Title: Isocitrate dehydrogenase [NADP] cytoplasmic (IDP2), Saccharomyces cerevisiae

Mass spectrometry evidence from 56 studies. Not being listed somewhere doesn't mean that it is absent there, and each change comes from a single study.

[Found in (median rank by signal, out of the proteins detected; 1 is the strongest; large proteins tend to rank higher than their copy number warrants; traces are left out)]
• meiotic cells | #43 of 2600 (1 study)
• colonies | #170 of 2500 (1 study)
• cultured cells | #450 of 3000 (46 studies, middle half 210 to 940)
• yeast bread (Triticum aestivum with Saccharomyces cerevisiae) | #340 of 1400 (1 study)

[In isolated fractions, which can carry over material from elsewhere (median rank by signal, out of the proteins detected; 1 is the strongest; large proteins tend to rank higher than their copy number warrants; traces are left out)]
• cultured cells, mitochondria | #560 of 2800 (3 studies, 240 to 560)

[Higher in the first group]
• Saccharomyces cerevisiae cells | stationary phase vs logarithmic phase, both in YPD medium | quantified only in YPD stationary (n=2)
• wild-type Saccharomyces cerevisiae cells grown in SCD medium | tunicamycin (4 h) vs untreated | 2-fold (n=4)
• wild-type Saccharomyces cerevisiae cells grown in SCD medium | tunicamycin (4 h) vs untreated, in rpn4 deletion cells | 1.9-fold (n=4)
• Saccharomyces cerevisiae whole-cell lysates from liquid culture | 48 h vs 24 h of growth, wild type | 8.3-fold (n=4)
• Saccharomyces cerevisiae cells | ethanol vs glucose as carbon source, wild type | quantified only in WT ethanol (n=4)
• whole cells of Saccharomyces cerevisiae strain BY4741 | oleate vs glucose as carbon source | 18-fold (n=4)
• haploid Saccharomyces cerevisiae cells grown in SCD medium | glucose starvation in SC medium for 20 h vs exponential growth in glucose medium | 13-fold (n=4)
• haploid Saccharomyces cerevisiae cells grown in SCD medium | prior heat shock vs no heat shock, 1 h glucose starvation | 2.8-fold (n=4)
• haploid Saccharomyces cerevisiae cells grown in SCD medium | prior heat shock vs no heat shock, 20 h glucose starvation | 2.1-fold (n=4)
• mitochondria isolated from Saccharomyces cerevisiae YPH499 cells | 37 °C vs 23 °C in wild type | 1.8-fold (n=4)

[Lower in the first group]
• Saccharomyces cerevisiae chemostat cultures at dilution rate 0.2 per hour | nitrogen limitation (C/N 30) vs carbon limitation | 7-fold (n=2)
• Saccharomyces cerevisiae chemostat cultures at dilution rate 0.2 per hour | nitrogen limitation (C/N 50) vs carbon limitation | 17-fold (n=2)
• Saccharomyces cerevisiae chemostat cultures at dilution rate 0.2 per hour | nitrogen limitation (C/N 115) vs carbon limitation | 15-fold (n=2)
• Saccharomyces cerevisiae cells | 2 h recovery vs YPE growth, wild type | 2.1-fold (n=3)
• Saccharomyces cerevisiae cells grown on synthetic minimal glucose medium for 24 h | PMR1 deletion vs wild type | 2.5-fold (n=3)
• Saccharomyces cerevisiae W303-derived yeast cells | atg13 deletion vs wild type, both under nitrogen starvation | quantified only in WT N-starved (n=3)
• baker's yeast cells | FAS2 promoter and 5' UTR swap vs wild type | 1.8-fold (n=4)
• haploid Saccharomyces cerevisiae cells grown in SCD medium | antimycin A vs no antimycin A, 20 h glucose starvation | 10-fold (n=4)